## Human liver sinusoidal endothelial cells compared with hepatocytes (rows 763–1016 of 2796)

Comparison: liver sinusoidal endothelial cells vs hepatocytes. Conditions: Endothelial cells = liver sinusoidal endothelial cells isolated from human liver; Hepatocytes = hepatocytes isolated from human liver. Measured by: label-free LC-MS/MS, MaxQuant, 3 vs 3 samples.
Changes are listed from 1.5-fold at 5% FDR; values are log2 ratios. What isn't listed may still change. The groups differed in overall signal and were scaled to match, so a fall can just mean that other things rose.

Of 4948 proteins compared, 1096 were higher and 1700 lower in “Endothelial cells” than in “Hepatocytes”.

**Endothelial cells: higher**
gene	log2_ratio	consistent_replicates
NASP	+2.9	3/3
UBE4B	+2.9	3/3
UNC45A	+2.9	3/3
BOLA2	+2.9	3/3
RMC1	+2.9	3/3
VPS26A	+2.9	3/3
PYCR2	+2.9	3/3
CACYBP	+2.9	3/3
TBC1D2B	+2.9	3/3
GPD2	+2.9	3/3
DOCK1	+2.9	3/3
PAAF1	+2.9	3/3
HEATR1	+2.9	3/3
GYG1	+2.9	3/3
ATP6AP2	+2.9	3/3
GIPC1	+2.9	3/3
ELOVL1	+2.9	3/3
TNPO1	+2.9	3/3
DNAAF10	+2.9	3/3
PSME4	+2.9	3/3
MBOAT7	+2.9	3/3
PSME3	+2.8	3/3
CNN3	+2.8	3/3
BMP2K	+2.8	3/3
PFAS	+2.8	3/3
LGALS9	+2.8	3/3
CHST14	+2.8	3/3
CASP10	+2.8	3/3
PPP3CA	+2.8	3/3
PPM1G	+2.8	3/3
TGFBRAP1	+2.8	3/3
SPAG9	+2.8	3/3
CDK17	+2.8	3/3
LSM1	+2.8	3/3
ANP32B	+2.8	3/3
IKBKB	+2.8	3/3
SH3TC1	+2.8	3/3
CCNK	+2.8	3/3
NF1	+2.8	3/3
SVIL	+2.8	3/3
TCEA1	+2.8	3/3
VPS16	+2.8	3/3
SPAG7	+2.8	3/3
PDCD4	+2.8	3/3
EXOC8	+2.8	3/3
SSRP1	+2.8	3/3
EXOSC3	+2.8	3/3
GTF3C3	+2.8	3/3
TRAPPC4	+2.8	3/3
UBE2I	+2.8	3/3
RAP1GDS1	+2.8	3/3
STRN	+2.7	3/3
UBA2	+2.7	3/3
UBA6	+2.7	3/3
NAGK	+2.7	3/3
HOOK3	+2.7	3/3
SMARCA5	+2.7	3/3
FAM114A2	+2.7	3/3
TSC2	+2.7	3/3
GEMIN4	+2.7	3/3
OGA	+2.7	3/3
SLC12A4	+2.7	3/3
SNX6	+2.7	3/3
DNAJC8	+2.7	3/3
TMEM43	+2.7	3/3
S100A10	+2.7	3/3
ILKAP	+2.7	3/3
PML	+2.7	3/3
GRB10	+2.7	3/3
NECAP2	+2.7	3/3
IMP4	+2.7	3/3
PPIC	+2.7	3/3
SMARCA4	+2.7	3/3
SH3BGRL	+2.7	3/3
MCOLN1	+2.7	3/3
SETDB1	+2.7	3/3
PPP4C	+2.7	3/3
EMG1	+2.7	3/3
IKBKG	+2.7	3/3
MPG	+2.7	3/3
HSPH1	+2.7	3/3
ROCK2	+2.7	3/3
ZRANB2	+2.6	3/3
THOC2	+2.6	3/3

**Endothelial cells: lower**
gene_name	log2_ratio	consistent_replicates
GUSB	-4.7	3/3
GLUL	-4.7	3/3
RAB20	-4.6	2/2
ETFA	-4.6	3/3
COQ9	-4.6	3/3
PEX6	-4.6	3/3
RMND1	-4.6	2/2
TTC38	-4.6	3/3
GCLC	-4.6	3/3
HACL1	-4.6	3/3
FECH	-4.6	3/3
ACADVL	-4.6	3/3
SLC39A11	-4.6	3/3
PEX12	-4.6	3/3
IDH2	-4.6	3/3
TMEM205	-4.6	3/3
PXMP4	-4.5	2/2
HSD17B2	-4.5	3/3
ABCD4	-4.5	3/3
GATD3	-4.5	3/3
WWOX	-4.5	2/2
SDHB	-4.5	3/3
XPNPEP3	-4.5	3/3
HSD17B4	-4.5	3/3
PHKG2	-4.5	2/2
OCIAD2	-4.5	3/3
HADHB	-4.5	3/3
SUCLG2	-4.5	3/3
MAIP1	-4.5	3/3
SELENOI	-4.4	2/2
LPCAT3	-4.4	3/3
NAPRT	-4.4	3/3
VWA8	-4.4	3/3
ETFB	-4.4	3/3
GGCX	-4.4	3/3
CAMK1	-4.4	3/3
UGP2	-4.4	3/3
HIGD1A	-4.4	3/3
PEBP1	-4.4	3/3
NIT2	-4.4	3/3
MGST1	-4.4	3/3
TIMM8A	-4.3	3/3
ALKBH7	-4.3	3/3
TTN	-4.3	3/3
SCYL3	-4.3	3/3
SH3BGRL2	-4.3	3/3
AK3	-4.3	3/3
TPMT	-4.3	2/2
HSD17B10	-4.3	3/3
PYGL	-4.3	3/3
BCLAF3	-4.3	3/3
SDHA	-4.3	3/3
FAM162A	-4.3	3/3
KRT18	-4.3	3/3
SORBS1	-4.3	2/2
SDHC	-4.3	3/3
RTN1	-4.3	2/2
OPLAH	-4.3	3/3
PLIN2	-4.2	3/3
VPS13A	-4.2	3/3
DCAF11	-4.2	3/3
B4DLN1	-4.2	3/3
SPR	-4.2	3/3
RETSAT	-4.2	3/3
SOD1	-4.2	3/3
AZGP1	-4.2	2/2
DHRS13	-4.2	2/2
NUDT8	-4.2	3/3
ITPR2	-4.2	3/3
MIA2	-4.2	3/3
FARP1	-4.1	3/3
ACO1	-4.1	3/3
NQO2	-4.1	3/3
BRAF	-4.1	2/2
ALG14	-4.1	3/3
KRT8	-4.1	3/3
PROS1	-4.1	3/3
GSTK1	-4.1	3/3
MYLK	-4.1	3/3
HADHA	-4.1	3/3
NAAA	-4.1	3/3
CLU	-4.1	3/3
MSRA	-4.1	2/2
SLC46A3	-4.1	2/2
PHYKPL	-4.0	2/2

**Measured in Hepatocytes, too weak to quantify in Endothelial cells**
gene_name	replicates_detected
SAT2	3/3
ACOT12	3/3
TCEA3	3/3
SLC26A1	3/3
FGGY	3/3
DDC	3/3
TSTD1	3/3
CPN2	3/3
ENPEP	3/3
ABHD15	3/3
UQCRH/UQCRHL	3/3
C19orf12	3/3
COBL	3/3
GCKR	3/3
IGHA1	3/3
IYD	3/3
PRODH	3/3
COQ7	3/3
OCLN	3/3
GAMT	3/3
SERPINF2	3/3
CAMSAP3	3/3
HNF4A	3/3
CLDN3	3/3
CREB3L3	3/3
BBOX1	3/3
H0YL77	3/3
EPM2A	3/3
SORL1	3/3
PPFIBP2	3/3
HEPACAM	3/3
LIME1	3/3
FRK	3/3
SARAF	3/3
CDK5RAP2	3/3
GLUD2	3/3
SLC6A12	3/3
ABHD2	3/3
APOB	3/3
SUGCT	3/3
PRG4	3/3
PARS2	3/3
SRCIN1	3/3
SLC47A1	3/3
ELOVL2	3/3
UBXN8	3/3
C2	3/3
ACY3	3/3
HOOK2	3/3
C4BPB	3/3
SERPINA11	3/3
TUT4	3/3
MASP2	3/3
TM4SF4	3/3
DSG2	3/3
TMEM176A	3/3
FUOM	3/3
ELANE	3/3
DIO1	3/3
PLIN5	3/3
SEC14L4	3/3
PGLYRP2	3/3
ADCK5	3/3
LYRM1	3/3
GCK	3/3
ITIH3	3/3
CDNF	3/3
F11	3/3
MLIP	3/3
ACMSD	3/3
CA14	3/3
FHIT	3/3
OXNAD1	3/3
PDE3B	3/3
IGLC2/IGLC3/IGLL5/…	3/3
SLC30A10	3/3
MME	3/3
ABCA8	3/3
PROC	3/3
C1orf226	3/3
APOA5	3/3
HPR	3/3
FAM20C	3/3
PNPLA7	3/3
PCSK6	3/3